**Exportin-2 (APZ42_013306), Daphnia magna**

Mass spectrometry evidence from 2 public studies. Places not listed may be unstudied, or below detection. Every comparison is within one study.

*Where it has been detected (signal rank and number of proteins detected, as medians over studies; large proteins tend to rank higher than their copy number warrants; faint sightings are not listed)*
  whole body; #1000 of 4400 (1 study)
  gut; #1500 of 5000 (1 study)
  whole organism; #1100 of 2300 (1 study)